== MOCS3 (Adenylyltransferase and sulfurtransferase MOCS3), Sus scrofa ==

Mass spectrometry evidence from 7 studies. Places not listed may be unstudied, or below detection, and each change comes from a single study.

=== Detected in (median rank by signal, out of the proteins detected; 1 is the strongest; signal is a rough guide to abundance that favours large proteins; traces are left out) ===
- pituitary gland; #2700 of 6400 (1 study)
- duodenum; #2100 of 3500 (1 study)
- longissimus dorsi muscle; #2800 of 5100 (1 study)
- liver; #3200 of 5600 (1 study)
- pancreas; #3600 of 6500 (2 studies, 3200 to 3900)
- pancreatic ductal organoids; #4500 of 8300 (1 study)